Title: Protein content of purified blood neutrophils from healthy humans [1-511 of 4089]

Neutrophil granulocytes were purified from fresh venous blood of healthy donors by magnetic negative selection. Protease inhibitors were added to the cell pellets straight away, because neutrophils carry abundant proteases that can degrade samples, and the cells were later lysed and measured by data-independent acquisition mass spectrometry. Neutrophils store antimicrobial and proteolytic proteins in several classes of cytoplasmic granules.

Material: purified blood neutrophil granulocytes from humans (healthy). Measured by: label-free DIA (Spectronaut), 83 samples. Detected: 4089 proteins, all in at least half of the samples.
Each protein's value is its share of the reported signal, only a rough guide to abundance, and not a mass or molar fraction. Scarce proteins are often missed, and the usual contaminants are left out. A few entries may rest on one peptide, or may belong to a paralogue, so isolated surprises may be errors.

DEFA3 (Neutrophil defensin 3): 6.7%; H2AC11/H2AC7/H2AC20/… (Histone H2A type 1): 6.6%; ACTB (Actin, cytoplasmic 1): 4.4%; LTF (Lactotransferrin): 2.8%; H4C1 (Histone H4): 2.5%; CTSG (Cathepsin G): 2.4%; S100A8 (Protein S100-A8): 2.3%; PRTN3 (Myeloblastin): 2.1%; MPO (Myeloperoxidase): 1.9%.
LYZ (Lysozyme C): 1.8%; H2BC12/H2BC12L/H2BC4 (Histone H2B type 1-K): 1.4%; PFN1 (Profilin-1): 1.2%; ELANE (Neutrophil elastase): 1.2%; H1-4 (Histone H1.4): 0.93%; VIM (Vimentin): 0.92%; PKM (Pyruvate kinase PKM): 0.74%; LCP1 (Plastin-2): 0.74%; S100A9 (Protein S100-A9): 0.7%.
CORO1A (Coronin-1A): 0.68%; CAMP (Cathelicidin antimicrobial peptide): 0.66%; H1-5 (Histone H1.5): 0.64%; GAPDH (Glyceraldehyde-3-phosphate dehydrogenase): 0.6%; ANXA3 (Annexin A3): 0.58%; ANXA1 (Annexin A1): 0.54%; LCN2 (Neutrophil gelatinase-associated lipocalin): 0.54%; BPI (Bactericidal permeability-increasing protein): 0.53%; MMP9 (Matrix metalloproteinase-9): 0.51%.
H2BC11/H2BC21 (Histone H2B type 1-J): 0.49%; MNDA (Myeloid cell nuclear differentiation antigen): 0.49%; ENO1 (Alpha-enolase): 0.47%; SERPINB1 (Leukocyte elastase inhibitor): 0.43%; RAC1 (Ras-related C3 botulinum toxin substrate 1): 0.42%; LDHA (L-lactate dehydrogenase A chain): 0.39%; GCA (Grancalcin): 0.36%; H3C1/H3C15 (Histone H3.1): 0.36%; YWHAB (14-3-3 protein beta/alpha): 0.31%.
AZU1 (Azurocidin): 0.31%; ACTN1 (Alpha-actinin-1): 0.3%; PGD (6-phosphogluconate dehydrogenase, decarboxylating): 0.29%; PRKCI (Protein kinase C iota type): 0.28%; ACTG1 (Actin, cytoplasmic 2): 0.28%; H2BC20P/H2BC19P (Putative histone H2B type 2-C): 0.27%; RAC2 (Ras-related C3 botulinum toxin substrate 2): 0.27%; TKT (Transketolase): 0.26%; PGAM1 (Phosphoglycerate mutase 1): 0.26%.
CPNE4 (Copine-4): 0.25%; RNASE3 (Eosinophil cationic protein): 0.25%; LRP5 (Low-density lipoprotein receptor-related protein 5): 0.24%; MRE11 (Double-strand break repair protein MRE11): 0.22%; CAP1 (Adenylyl cyclase-associated protein 1): 0.22%; TALDO1 (Transaldolase): 0.22%; MYH9 (Myosin-9): 0.21%; ITGAM (Integrin alpha-M): 0.21%; TRAP1 (Heat shock protein 75 kDa, mitochondrial): 0.21%.
CLIC6 (Chloride intracellular channel protein 6): 0.21%; CFL1 (Cofilin-1): 0.21%; GSN (Gelsolin): 0.21%; NLRP2 (NACHT, LRR and PYD domains-containing protein 2): 0.2%; ARPC4 (Actin-related protein 2/3 complex subunit 4): 0.2%; RAB3IP (Rab-3A-interacting protein): 0.2%; PPP1R9B (Neurabin-2): 0.2%; MYL12B/MYL12A (Myosin regulatory light chain 12B): 0.19%; ARHGDIB (Rho GDP-dissociation inhibitor 2): 0.19%.
STOM (Stomatin): 0.19%; ALDOA (Fructose-bisphosphate aldolase A): 0.18%; ANXA6 (Annexin A6): 0.18%; HSPA1A/HSPA1B (Heat shock 70 kDa protein 1A): 0.18%; PADI4 (Protein-arginine deiminase type-4): 0.18%; PRDX5 (Peroxiredoxin-5, mitochondrial): 0.17%; MACROH2A1 (Core histone macro-H2A.1): 0.17%; MSN (Moesin): 0.17%; ENO3 (Beta-enolase): 0.17%.
MYL6 (Myosin light polypeptide 6): 0.17%; S100A11 (Protein S100-A11): 0.16%; GSTP1 (Glutathione S-transferase P): 0.16%; MYL6B (Myosin light chain 6B): 0.16%; INTS13 (Integrator complex subunit 13): 0.16%; ITGB2 (Integrin beta-2): 0.16%; NDC80 (Kinetochore protein NDC80 homolog): 0.15%; EEF1A1/EEF1A1P5 (Elongation factor 1-alpha 1): 0.15%; P4HB (Protein disulfide-isomerase): 0.15%.
CEACAM1 (Cell adhesion molecule CEACAM1): 0.15%; ITGB5 (Integrin beta-5): 0.15%; KIN (DNA/RNA-binding protein KIN17): 0.15%; CAT (Catalase): 0.15%; RPUSD2 (Pseudouridylate synthase RPUSD2): 0.15%; TUBA1A (Tubulin alpha-1A chain): 0.15%; MIF (Macrophage migration inhibitory factor): 0.14%; SEPTIN1 (Septin-1): 0.14%; PLS3 (Plastin-3): 0.13%.
PGLYRP1 (Peptidoglycan recognition protein 1): 0.13%; PPIA (Peptidyl-prolyl cis-trans isomerase A): 0.13%; TUBB4B (Tubulin beta-4B chain): 0.12%; RAP1B (Ras-related protein Rap-1b): 0.12%; TUBA4A (Tubulin alpha-4A chain): 0.12%; ALOX5AP (Arachidonate 5-lipoxygenase-activating protein): 0.12%; GPI (Glucose-6-phosphate isomerase): 0.12%; POTEI (POTE ankyrin domain family member I): 0.12%; FLNA (Filamin-A): 0.12%.
PGK1 (Phosphoglycerate kinase 1): 0.11%; GNAI2 (Guanine nucleotide-binding protein G(i) subunit alpha-2): 0.11%; CLIC1 (Chloride intracellular channel protein 1): 0.11%; HK3 (Hexokinase-3): 0.11%; CAPZA1 (F-actin-capping protein subunit alpha-1): 0.11%; ALB (Albumin): 0.11%; ZWINT (Outer kinetochore KNL1 complex subunit ZWINT): 0.11%; LTA4H (Leukotriene A-4 hydrolase): 0.1%; ARPC2 (Actin-related protein 2/3 complex subunit 2): 0.1%.
RAB27A (Ras-related protein Rab-27A): 0.1%; GSTO1 (Glutathione S-transferase omega-1): 0.1%; SERPINB8 (Serpin B8): 0.1%; TPI1 (Triosephosphate isomerase): 0.099%; S100A6 (Protein S100-A6): 0.098%; H2AX (Histone H2AX): 0.097%; HSPA6 (Heat shock 70 kDa protein 6): 0.096%; ACTR3 (Actin-related protein 3): 0.095%; S100A12 (Protein S100-A12): 0.094%.
RAB15 (Ras-related protein Rab-15): 0.094%; HP (Haptoglobin): 0.094%; G6PD (Glucose-6-phosphate 1-dehydrogenase): 0.093%; CDC42 (Cell division control protein 42 homolog): 0.093%; MYH14 (Myosin-14): 0.091%; GNA13 (Guanine nucleotide-binding protein subunit alpha-13): 0.09%; HNRNPK (Heterogeneous nuclear ribonucleoprotein K): 0.087%; PYGM (Glycogen phosphorylase, muscle form): 0.086%; S100A4 (Protein S100-A4): 0.086%.
PYGL (Glycogen phosphorylase, liver form): 0.086%; HNRNPA2B1 (Heterogeneous nuclear ribonucleoproteins A2/B1): 0.085%; TFB2M (Dimethyladenosine transferase 2, mitochondrial): 0.083%; LAMP2 (Lysosome-associated membrane glycoprotein 2): 0.083%; APMAP (Adipocyte plasma membrane-associated protein): 0.082%; NCF4 (Neutrophil cytosol factor 4): 0.08%; RHOA (Transforming protein RhoA): 0.08%; VAT1 (Synaptic vesicle membrane protein VAT-1 homolog): 0.079%; LYL1 (Protein lyl-1): 0.079%.
ANXA5 (Annexin A5): 0.078%; NCF1 (Neutrophil cytosol factor 1): 0.078%; ARPC1B (Actin-related protein 2/3 complex subunit 1B): 0.076%; PRDX6 (Peroxiredoxin-6): 0.076%; WDR1 (WD repeat-containing protein 1): 0.076%; H1-0 (Histone H1.0): 0.075%; RAB7A (Ras-related protein Rab-7a): 0.075%; CD177 (CD177 antigen): 0.074%; GDI2 (Rab GDP dissociation inhibitor beta): 0.071%.
LDHB (L-lactate dehydrogenase B chain): 0.071%; YWHAZ (14-3-3 protein zeta/delta): 0.069%; CAPZB (F-actin-capping protein subunit beta): 0.069%; TPM3 (Tropomyosin alpha-3 chain): 0.068%; RAB1B (Ras-related protein Rab-1B): 0.068%; ARPC5 (Actin-related protein 2/3 complex subunit 5): 0.066%; PGK2 (Phosphoglycerate kinase 2): 0.065%; TUBB (Tubulin beta chain): 0.065%; SERPINA1 (Alpha-1-antitrypsin): 0.065%.
ZSCAN20 (Zinc finger and SCAN domain-containing protein 20): 0.065%; IGHMBP2 (DNA-binding protein SMUBP-2): 0.065%; HSP90AB1 (Heat shock protein HSP 90-beta): 0.063%; IFT122 (Intraflagellar transport protein 122 homolog): 0.063%; HCK (Tyrosine-protein kinase HCK): 0.062%; AKR1D1 (Aldo-keto reductase family 1 member D1): 0.061%; PSAP (Prosaposin): 0.061%; IQGAP1 (Ras GTPase-activating-like protein IQGAP1): 0.061%; MAPK4 (Mitogen-activated protein kinase 4): 0.061%.
ANXA11 (Annexin A11): 0.06%; KNG1 (Kininogen-1): 0.06%; H2AZ1/H2AZ2 (Histone H2A.Z): 0.059%; UGP2 (UTP--glucose-1-phosphate uridylyltransferase): 0.058%; CLTC (Clathrin heavy chain 1): 0.058%; CEACAM6 (Cell adhesion molecule CEACAM6): 0.058%; GYG1 (Glycogenin-1): 0.058%; SNX29 (Sorting nexin-29): 0.058%; HP1BP3 (Heterochromatin protein 1-binding protein 3): 0.057%.
LBR (Delta(14)-sterol reductase LBR): 0.057%; CDK5R2 (Cyclin-dependent kinase 5 activator 2): 0.057%; FERMT3 (Fermitin family homolog 3): 0.056%; GLRX (Glutaredoxin-1): 0.056%; PTPRC (Receptor-type tyrosine-protein phosphatase C): 0.056%; SLC2A3 (Solute carrier family 2, facilitated glucose transporter member 3): 0.056%; PTPN6 (Tyrosine-protein phosphatase non-receptor type 6): 0.055%; VCP (Transitional endoplasmic reticulum ATPase): 0.055%; PYCARD (Apoptosis-associated speck-like protein containing a CARD): 0.055%.
WNT7A (Protein Wnt-7a): 0.055%; RAB33B (Ras-related protein Rab-33B): 0.055%; GNB2 (Guanine nucleotide-binding protein G(I)/G(S)/G(T) subunit beta-2): 0.053%; LSP1 (Lymphocyte-specific protein 1): 0.052%; HSPA2 (Heat shock-related 70 kDa protein 2): 0.052%; RABL3 (Rab-like protein 3): 0.052%; TMEM63B (Mechanosensitive cation channel TMEM63B): 0.052%; DNAJC17 (DnaJ homolog subfamily C member 17): 0.051%; ANXA4 (Annexin A4): 0.05%.
CALR (Calreticulin): 0.05%; S100P (Protein S100-P): 0.05%; RABGAP1 (Rab GTPase-activating protein 1): 0.05%; DENND4A (C-myc promoter-binding protein): 0.05%; RDX (Radixin): 0.049%; ACTR3B (Actin-related protein 3B): 0.049%; MDH1 (Malate dehydrogenase, cytoplasmic): 0.049%; TLN1 (Talin-1): 0.049%; FLNB (Filamin-B): 0.049%.
RNASE2 (Non-secretory ribonuclease): 0.047%; CPNE3 (Copine-3): 0.047%; PDIA3 (Protein disulfide-isomerase A3): 0.047%; RAN (GTP-binding nuclear protein Ran): 0.046%; HSPA8 (Heat shock cognate 71 kDa protein): 0.045%; CANX (Calnexin): 0.045%; ANKAR (Ankyrin and armadillo repeat-containing protein): 0.045%; CACNA2D4 (Voltage-dependent calcium channel subunit alpha-2/delta-4): 0.045%; PADI2 (Protein-arginine deiminase type-2): 0.044%.
RAB35 (Ras-related protein Rab-35): 0.044%; RHOG (Rho-related GTP-binding protein RhoG): 0.044%; RAB11A (Ras-related protein Rab-11A): 0.044%; H1-10 (Histone H1.10): 0.044%; MYO1F (Unconventional myosin-If): 0.044%; TXN (Thioredoxin): 0.044%; PIKFYVE (1-phosphatidylinositol 3-phosphate 5-kinase): 0.043%; ARG1 (Arginase-1): 0.043%; MYLK3/MYLK4/MYLK2 (Myosin light chain kinase 3): 0.043%.
NLN (Neurolysin, mitochondrial): 0.043%; NCF2 (Neutrophil cytosol factor 2): 0.043%; HNRNPC (Heterogeneous nuclear ribonucleoproteins C1/C2): 0.043%; NME2 (Nucleoside diphosphate kinase B): 0.043%; CAPN1 (Calpain-1 catalytic subunit): 0.043%; VCL (Vinculin): 0.042%; CNN2 (Calponin-2): 0.042%; GMFG (Glia maturation factor gamma): 0.042%; VASP (Vasodilator-stimulated phosphoprotein): 0.041%.
ACTN4 (Alpha-actinin-4): 0.041%; BST1 (ADP-ribosyl cyclase/cyclic ADP-ribose hydrolase 2): 0.041%; NOX1 (NADPH oxidase 1): 0.041%; CLIP3 (CAP-Gly domain-containing linker protein 3): 0.04%; ZNF283 (Zinc finger protein 283): 0.04%; SRRM4 (Serine/arginine repetitive matrix protein 4): 0.04%; CAB39L (Calcium-binding protein 39-like): 0.039%; HSPA5 (Endoplasmic reticulum chaperone BiP): 0.038%; CRISP3 (Cysteine-rich secretory protein 3): 0.038%.
PGM1 (Phosphoglucomutase-1): 0.037%; ANP32A (Acidic leucine-rich nuclear phosphoprotein 32 family member A): 0.037%; DYSF (Dysferlin): 0.037%; PRDX3 (Thioredoxin-dependent peroxide reductase, mitochondrial): 0.037%; HNRNPD (Heterogeneous nuclear ribonucleoprotein D0): 0.037%; HDC (Histidine decarboxylase): 0.037%; CHI3L1 (Chitinase-3-like protein 1): 0.036%; NAMPT (Nicotinamide phosphoribosyltransferase): 0.036%; EEF2 (Elongation factor 2): 0.036%.
FKBP1A (Peptidyl-prolyl cis-trans isomerase FKBP1A): 0.036%; TBC1D19 (TBC1 domain family member 19): 0.035%; DIS3L (DIS3-like exonuclease 1): 0.035%; UBA1 (Ubiquitin-like modifier-activating enzyme 1): 0.035%; HNRNPDL (Heterogeneous nuclear ribonucleoprotein D-like): 0.035%; PNP (Purine nucleoside phosphorylase): 0.035%; ATAD2B (ATPase family AAA domain-containing protein 2B): 0.035%; EEF1D (Elongation factor 1-delta): 0.035%; ITGAX (Integrin alpha-X): 0.034%.
POTEJ (POTE ankyrin domain family member J): 0.034%; HSP90B1 (Endoplasmin): 0.034%; PPIB (Peptidyl-prolyl cis-trans isomerase B): 0.034%; EPX (Eosinophil peroxidase): 0.033%; EXOC3L1 (Exocyst complex component 3-like protein): 0.033%; UBA52 (Ubiquitin-ribosomal protein eL40 fusion protein): 0.033%; DENND2A (DENN domain-containing protein 2A): 0.033%; PAF1 (RNA polymerase II-associated factor 1 homolog): 0.033%; TUBA4B (Tubulin-like protein alpha-4B): 0.033%.
YWHAE (14-3-3 protein epsilon): 0.033%; COTL1 (Coactosin-like protein): 0.033%; ORM1 (Alpha-1-acid glycoprotein 1): 0.033%; OSTF1 (Osteoclast-stimulating factor 1): 0.032%; P62158: 0.032%; ACTA1 (Actin, alpha skeletal muscle): 0.032%; ABCC11 (ATP-binding cassette sub-family C member 11): 0.032%; RNH1 (Ribonuclease inhibitor): 0.032%; TPM1 (Tropomyosin alpha-1 chain): 0.031%.
PEBP1 (Phosphatidylethanolamine-binding protein 1): 0.031%; MMP8 (Neutrophil collagenase): 0.031%; ABCB5 (ATP-binding cassette sub-family B member 5): 0.031%; CAPG (Macrophage-capping protein): 0.031%; PARK7 (Parkinson disease protein 7): 0.03%; ATP5F1B (ATP synthase F(1) complex subunit beta, mitochondrial): 0.03%; ARHGAP1 (Rho GTPase-activating protein 1): 0.03%; FGR (Tyrosine-protein kinase Fgr): 0.029%; UBE2N (Ubiquitin-conjugating enzyme E2 N): 0.029%.
EFHD2 (EF-hand domain-containing protein D2): 0.029%; ICAM3 (Intercellular adhesion molecule 3): 0.029%; MDH2 (Malate dehydrogenase, mitochondrial): 0.029%; PDCD6IP (Programmed cell death 6-interacting protein): 0.029%; MYADM (Myeloid-associated differentiation marker): 0.028%; EEF1G (Elongation factor 1-gamma): 0.028%; PCBP1 (Poly(rC)-binding protein 1): 0.028%; KCNIP3 (Calsenilin): 0.028%; BUB1 (Mitotic checkpoint serine/threonine-protein kinase BUB1): 0.028%.
MED8 (Mediator of RNA polymerase II transcription subunit 8): 0.028%; HMGB1 (High mobility group protein B1): 0.028%; PGLS (6-phosphogluconolactonase): 0.028%; U2AF1 (Splicing factor U2AF 35 kDa subunit): 0.028%; GRN (Progranulin): 0.028%; SYN3 (Synapsin-3): 0.028%; FCGR3A (Low affinity immunoglobulin gamma Fc region receptor III-A): 0.028%; PDIA6 (Protein disulfide-isomerase A6): 0.027%; PCBP2 (Poly(rC)-binding protein 2): 0.027%.
ARF3/ARF1 (ADP-ribosylation factor 3): 0.027%; PLBD1 (Phospholipase B-like 1): 0.027%; MGAM (Maltase-glucoamylase): 0.027%; CEP95 (Centrosomal protein of 95 kDa): 0.027%; ZYX (Zyxin): 0.027%; IDH2 (Isocitrate dehydrogenase [NADP], mitochondrial): 0.027%; HMGB2 (High mobility group protein B2): 0.027%; CHIT1 (Chitotriosidase-1): 0.026%; SERPINB6 (Serpin B6): 0.026%.
RAB10 (Ras-related protein Rab-10): 0.026%; SH3BGRL (Adapter SH3BGRL): 0.026%; LDHAL6B (L-lactate dehydrogenase A-like 6B): 0.026%; GSR (Glutathione reductase, mitochondrial): 0.026%; CAB39 (Calcium-binding protein 39): 0.025%; RAB3A (Ras-related protein Rab-3A): 0.025%; RAB3B/RAB3C (Ras-related protein Rab-3B): 0.025%; PLS1 (Plastin-1): 0.025%; AHCY (Adenosylhomocysteinase): 0.025%.
RAB3D (Ras-related protein Rab-3D): 0.025%; OLFM4 (Olfactomedin-4): 0.024%; KATNAL2 (Katanin p60 ATPase-containing subunit A-like 2): 0.024%; CYRIB (CYFIP-related Rac1 interactor B): 0.024%; TUBB2B (Tubulin beta-2B chain): 0.024%; AK2 (Adenylate kinase 2, mitochondrial): 0.024%; SLC25A5 (ADP/ATP translocase 2): 0.024%; GANAB (Neutral alpha-glucosidase AB): 0.024%; APRT (Adenine phosphoribosyltransferase): 0.024%.
SPN (Leukosialin): 0.024%; SYNCRIP (Heterogeneous nuclear ribonucleoprotein Q): 0.024%; IQGAP2 (Ras GTPase-activating-like protein IQGAP2): 0.024%; SH3BGRL3 (SH3 domain-binding glutamic acid-rich-like protein 3): 0.024%; TAGLN2 (Transgelin-2): 0.024%; CS (Citrate synthase, mitochondrial): 0.024%; NRDC (Nardilysin): 0.023%; RBL2 (Retinoblastoma-like protein 2): 0.023%; PTX3 (Pentraxin-related protein PTX3): 0.023%.
APEX1 (DNA repair nuclease/redox regulator APEX1): 0.023%; SPTBN4 (Spectrin beta chain, non-erythrocytic 4): 0.023%; BASP1 (Brain acid soluble protein 1): 0.023%; TBC1D10B (TBC1 domain family member 10B): 0.023%; EIF4A1 (Eukaryotic initiation factor 4A-I): 0.023%; NAGK (N-acetyl-D-glucosamine kinase): 0.023%; ATP5F1A (ATP synthase F(1) complex subunit alpha, mitochondrial): 0.023%; FCER1G (High affinity immunoglobulin epsilon receptor subunit gamma): 0.023%; LIFR (Leukemia inhibitory factor receptor): 0.022%.
HSP90AA1 (Heat shock protein HSP 90-alpha): 0.022%; HCLS1 (Hematopoietic lineage cell-specific protein): 0.022%; CCDC90B (Coiled-coil domain-containing protein 90B, mitochondrial): 0.022%; SNRPE (Small nuclear ribonucleoprotein E): 0.022%; CDA (Cytidine deaminase): 0.022%; KPNB1 (Importin subunit beta-1): 0.022%; GDAP1L1 (Ganglioside-induced differentiation-associated protein 1-like 1): 0.022%; CEACAM8 (Cell adhesion molecule CEACAM8): 0.022%; CYP4F3 (Cytochrome P450 4F3): 0.022%.
CTSC (Dipeptidyl peptidase 1): 0.022%; FMNL1 (Formin-like protein 1): 0.022%; ACTR2 (Actin-related protein 2): 0.022%; EHD1 (EH domain-containing protein 1): 0.022%; IGHG3 (Immunoglobulin heavy constant gamma 3): 0.021%; HLA-C (HLA class I histocompatibility antigen, C alpha chain): 0.021%; PAFAH1B2 (Platelet-activating factor acetylhydrolase IB subunit alpha2): 0.021%; RNPEP (Aminopeptidase B): 0.021%; CYBA (Cytochrome b-245 light chain): 0.021%.
RP2 (Protein XRP2): 0.021%; TSPO (Translocator protein): 0.021%; SURF4 (Surfeit locus protein 4): 0.021%; DTWD2 (tRNA-uridine aminocarboxypropyltransferase 2): 0.021%; RETN (Resistin): 0.021%; ERP29 (Endoplasmic reticulum resident protein 29): 0.021%; LMNB1 (Lamin-B1): 0.021%; WIPF1 (WAS/WASL-interacting protein family member 1): 0.02%; AKR1E2 (1,5-anhydro-D-fructose reductase): 0.02%.
NAT2 (Arylamine N-acetyltransferase 2): 0.02%; HMGB3 (High mobility group protein B3): 0.02%; SPTAN1 (Spectrin alpha chain, non-erythrocytic 1): 0.02%; DDX17 (Probable ATP-dependent RNA helicase DDX17): 0.02%; DDT (D-dopachrome decarboxylase): 0.02%; EHD3 (EH domain-containing protein 3): 0.02%; FABP5 (Fatty acid-binding protein 5): 0.02%; GNB1 (Guanine nucleotide-binding protein G(I)/G(S)/G(T) subunit beta-1): 0.02%; NAPRT (Nicotinate phosphoribosyltransferase): 0.02%.
LRRC75A (Leucine-rich repeat-containing protein 75A): 0.02%; ALDOC (Fructose-bisphosphate aldolase C): 0.02%; SERPINB10 (Serpin B10): 0.019%; PSMA4 (Proteasome subunit alpha type-4): 0.019%; PPP2CB (Serine/threonine-protein phosphatase 2A catalytic subunit beta isoform): 0.019%; ADSS2 (Adenylosuccinate synthetase isozyme 2): 0.019%; GLIPR2 (Golgi-associated plant pathogenesis-related protein 1): 0.019%; IDH1 (Isocitrate dehydrogenase [NADP] cytoplasmic): 0.019%; ASAH1 (Acid ceramidase): 0.019%.
SAR1A (Small COPII coat GTPase SAR1A): 0.019%; UGGT2 (UDP-glucose:glycoprotein glucosyltransferase 2): 0.019%; ALOX5 (Polyunsaturated fatty acid 5-lipoxygenase): 0.019%; HK2 (Hexokinase-2): 0.019%; PTBP2 (Polypyrimidine tract-binding protein 2): 0.018%, detected in 82 of 83; PCMT1 (Protein-L-isoaspartate(D-aspartate) O-methyltransferase): 0.018%; MVP (Major vault protein): 0.018%; CYFIP2 (Cytoplasmic FMR1-interacting protein 2): 0.018%; R3HDM4 (R3H domain-containing protein 4): 0.018%.
ETHE1 (Persulfide dioxygenase ETHE1, mitochondrial): 0.018%; TADA2B (Transcriptional adapter 2-beta): 0.018%; ATP6V0D1 (V-type proton ATPase subunit d 1): 0.018%; GUSB (Beta-glucuronidase): 0.018%; UBE2D3/UBE2D2 (Ubiquitin-conjugating enzyme E2 D3): 0.018%; SPTBN1 (Spectrin beta chain, non-erythrocytic 1): 0.018%; MTCL3 (Microtubule cross-linking factor 3): 0.018%; CTSS (Cathepsin S): 0.018%; CPPED1 (Serine/threonine-protein phosphatase CPPED1): 0.018%.
DDX39B (Spliceosome RNA helicase DDX39B): 0.018%; RAB22A (Ras-related protein Rab-22A): 0.018%; TMPO (Lamina-associated polypeptide 2, isoforms beta/gamma): 0.018%; NCL (Nucleolin): 0.018%; DNM2 (Dynamin-2): 0.018%; MAN2C1 (Alpha-mannosidase 2C1): 0.018%; CCT8 (T-complex protein 1 subunit theta): 0.018%; NPEPPS (Puromycin-sensitive aminopeptidase): 0.018%; DHRS7 (Dehydrogenase/reductase SDR family member 7): 0.017%.
PPP1CC (Serine/threonine-protein phosphatase PP1-gamma catalytic subunit): 0.017%; LGALS3 (Galectin-3): 0.017%; IGHG1 (Immunoglobulin heavy constant gamma 1): 0.017%; C5AR1 (C5a anaphylatoxin chemotactic receptor 1): 0.017%; HNRNPH1 (Heterogeneous nuclear ribonucleoprotein H): 0.017%; SLC25A22 (Mitochondrial glutamate carrier 1): 0.017%; TCN1 (Transcobalamin-1): 0.017%; GYS2 (Glycogen [starch] synthase, liver): 0.017%; VPS35 (Vacuolar protein sorting-associated protein 35): 0.017%.
CD47 (Leukocyte surface antigen CD47): 0.017%; RAB11B (Ras-related protein Rab-11B): 0.017%; LMNB2 (Lamin-B2): 0.017%; GYS1 (Glycogen [starch] synthase, muscle): 0.017%; CYBB (NADPH oxidase 2): 0.017%; LPCAT2 (Lysophosphatidylcholine acyltransferase 2): 0.016%; SRSF3 (Serine/arginine-rich splicing factor 3): 0.016%; SRP14 (Signal recognition particle 14 kDa protein): 0.016%; TRIM4 (E3 ubiquitin-protein ligase TRIM4): 0.016%.
PSMB1 (Proteasome subunit beta type-1): 0.016%; ATP5MF (ATP synthase F(0) complex subunit f, mitochondrial): 0.016%; BRMS1L (Breast cancer metastasis-suppressor 1-like protein): 0.016%; DR1 (Protein Dr1): 0.016%; CAPNS1 (Calpain small subunit 1): 0.016%; H2AC4/H2AC25/H2AC6 (Histone H2A type 1-B/E): 0.016%; YKT6 (Synaptobrevin homolog YKT6): 0.016%; RPS6 (Small ribosomal subunit protein eS6): 0.016%; FCAR (Immunoglobulin alpha Fc receptor): 0.016%.
RALYL (RNA-binding Raly-like protein): 0.016%; FLOT2 (Flotillin-2): 0.016%; CPNE1 (Copine-1): 0.016%; ACSL1 (Long-chain-fatty-acid--CoA ligase 1): 0.016%; RAB21 (Ras-related protein Rab-21): 0.016%; MAPK9 (Mitogen-activated protein kinase 9): 0.016%; HADHB (Trifunctional enzyme subunit beta, mitochondrial): 0.016%; SEPTIN4 (Septin-4): 0.015%; ARL6IP5 (PRA1 family protein 3): 0.015%.
HNRNPL (Heterogeneous nuclear ribonucleoprotein L): 0.015%; HSD17B11 (Estradiol 17-beta-dehydrogenase 11): 0.015%; ANXA7 (Annexin A7): 0.015%; DOK3 (Docking protein 3): 0.015%; PRKCD (Protein kinase C delta type): 0.015%; RPS8 (Small ribosomal subunit protein eS8): 0.015%; MYL7 (Myosin regulatory light chain 2, atrial isoform): 0.015%; SQOR (Sulfide:quinone oxidoreductase, mitochondrial): 0.015%; FBLL1 (RNA 2'-O-methyltransferase FBLL1): 0.015%.
RTN3 (Reticulon-3): 0.015%; FCN1 (Ficolin-1): 0.015%; ANKLE2 (Ankyrin repeat and LEM domain-containing protein 2): 0.015%; XRCC6 (X-ray repair cross-complementing protein 6): 0.015%; SRSF2 (Serine/arginine-rich splicing factor 2): 0.015%; EEF1B2 (Elongation factor 1-beta): 0.015%; LYPLA1 (Acyl-protein thioesterase 1): 0.015%; SRSF1 (Serine/arginine-rich splicing factor 1): 0.015%; SNRPB/SNRPN (Small nuclear ribonucleoprotein-associated proteins B and B'): 0.015%.
HABP2 (Factor VII-activating protease): 0.015%; SKAP2 (Src kinase-associated phosphoprotein 2): 0.015%; ADGRG3 (Adhesion G protein-coupled receptor G3): 0.014%; MT-CO2 (Cytochrome c oxidase subunit 2): 0.014%; CCT4 (T-complex protein 1 subunit delta): 0.014%; RTN1 (Reticulon-1): 0.014%; HPRT1 (Hypoxanthine-guanine phosphoribosyltransferase): 0.014%; TMOD3 (Tropomodulin-3): 0.014%; H3-3A (Histone H3.3): 0.014%.
SMURF2 (E3 ubiquitin-protein ligase SMURF2): 0.014%; CORO7 (Coronin-7): 0.014%; TCIRG1 (V-type proton ATPase 116 kDa subunit a 3): 0.014%; PSMA1 (Proteasome subunit alpha type-1): 0.014%; PPP1CA (Serine/threonine-protein phosphatase PP1-alpha catalytic subunit): 0.014%; HSPD1 (60 kDa heat shock protein, mitochondrial): 0.014%; EZR (Ezrin): 0.014%; ARL8B (ADP-ribosylation factor-like protein 8B): 0.014%; MAPK3 (Mitogen-activated protein kinase 3): 0.014%.
LILRB1 (Leukocyte immunoglobulin-like receptor subfamily B member 1): 0.014%; DOCK2 (Dedicator of cytokinesis protein 2): 0.014%; UQCC1 (Ubiquinol-cytochrome c reductase complex assembly factor 1): 0.014%; OXSR1 (Serine/threonine-protein kinase OSR1): 0.014%; RPN1 (Dolichyl-diphosphooligosaccharide--protein glycosyltransferase subunit 1): 0.014%; SEMA6D (Semaphorin-6D): 0.014%; RAB8A (Ras-related protein Rab-8A): 0.014%; HNRNPM (Heterogeneous nuclear ribonucleoprotein M): 0.014%; SPAST (Spastin): 0.014%.
AMPD3 (AMP deaminase 3): 0.014%; LMAN2 (Vesicular integral-membrane protein VIP36): 0.014%; GVINP1 (Interferon-induced very large GTPase 1): 0.014%; SNX3 (Sorting nexin-3): 0.014%; CORO1C (Coronin-1C): 0.014%; EIF5A (Eukaryotic translation initiation factor 5A-1): 0.013%; YWHAH (14-3-3 protein eta): 0.013%; MCEMP1 (Mast cell-expressed membrane protein 1): 0.013%; QSOX1 (Sulfhydryl oxidase 1): 0.013%.
SLC44A2 (Choline transporter-like protein 2): 0.013%; ADISSP (Adipose-secreted signaling protein): 0.013%; USP5 (Ubiquitin carboxyl-terminal hydrolase 5): 0.013%; NCK1 (SH2/SH3 adapter protein NCK1): 0.013%; RPL27 (Large ribosomal subunit protein eL27): 0.013%; IMPDH2 (Inosine-5'-monophosphate dehydrogenase 2): 0.013%; RPP38 (Ribonuclease P protein subunit p38): 0.013%.

Granule antimicrobial and proteolytic proteins rank near the top: neutrophil defensin 3, lactotransferrin, cathepsin G, myeloblastin, myeloperoxidase, lysozyme and neutrophil elastase, together with the calprotectin subunit S100-A8. They sit alongside core histones and actin, which fits a cell with a large, segmented nucleus and a dense cortical cytoskeleton. Values are shares of the total protein signal, not absolute amounts, and the healthy samples include repeat samples taken from some donors at different times.